Pollen Ole e 1 allergen and extensin family protein (At1g78040) in Arabidopsis thaliana

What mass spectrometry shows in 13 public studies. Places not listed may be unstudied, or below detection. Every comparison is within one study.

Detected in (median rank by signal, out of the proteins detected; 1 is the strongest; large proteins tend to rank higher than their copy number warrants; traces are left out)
leaf [#1400 of 3600 (2 studies, 1400 to 1500)]
whole plant [#3100 of 8500 (2 studies, 3000 to 3200)]
root [#3100 of 7100 (2 studies, 3000 to 3200)]
seedling [#2800 of 5400 (4 studies, 1200 to 4700)]

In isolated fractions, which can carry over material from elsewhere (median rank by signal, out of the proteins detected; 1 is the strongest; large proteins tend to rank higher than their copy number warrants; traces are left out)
rosette, apoplast [#230 of 780 (1 study)]

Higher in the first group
apoplastic cell wall-associated proteins extracted with CaCl2 from rosettes of Arabidopsis thaliana accession Col-0 | cold acclimation vs non-acclimated | 8.8x (n=4)
seeds of Arabidopsis thaliana accession Col-0 | imbibed (48 h) vs after-ripened seeds, monosomal fraction | 6.1x (n=3)
seedlings of Arabidopsis thaliana Col-0 | 150 mM NaCl for 2 days vs untreated, in Col-0 | 6.7x (n=3)
seedlings of Arabidopsis thaliana bes1-D mutant | 150 mM NaCl for 2 days vs untreated, in bes1-D | 5.9x (n=3)
Arabidopsis thaliana Col-0 plants | carbon starvation vs control with carbon | 2.7x (n=4)

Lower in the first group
seeds of Arabidopsis thaliana accession Cvi-0 vs seeds of Arabidopsis thaliana accession Col-0 | Cvi-0 vs Col-0, imbibed seeds, monosomal fraction | 4x (n=3)

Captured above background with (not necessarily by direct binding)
anti-GFP pull-downs from nuclear extracts of induced inflorescences of Arabidopsis thaliana pSPL:SPL-GFP pAP1:AP1-GR ap1 cal plants at 9 days after induction vs nuclear extracts of induced inflorescences of Arabidopsis thaliana pSPL:SPL-GFP pAP1:AP1-GR ap1 cal plants at 9 days after induction | SPL-GFP anti-GFP pull-down vs input | quantified only in SPL-GFP IP (n=4)